Eukaryotic translation initiation factor 4E (EIF4E) in Equus caballus [A0A9L0S1K1]

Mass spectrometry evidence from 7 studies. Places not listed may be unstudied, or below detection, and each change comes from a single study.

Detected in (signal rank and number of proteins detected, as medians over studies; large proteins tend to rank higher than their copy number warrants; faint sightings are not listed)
- superficial digital flexor tendon — rank 1100 of 4600 (1 study)
- left atrium — rank 970 of 3100 (3 studies, 930 to 1700)
- common digital extensor tendon — rank 1200 of 3800 (1 study)
- deep digital flexor tendon — rank 1300 of 3900 (1 study)
- right atrium — rank 1300 of 3900 (2 studies, 1100 to 1600)
- left ventricle — rank 1300 of 3600 (2 studies, 1000 to 1700)
- myofibroblasts — rank 1300 of 3200 (1 study)
- right ventricle — rank 1600 of 4600 (1 study)
- articular cartilage — rank 1600 of 3000 (1 study)
- endometrium — rank 1400 of 2000 (1 study)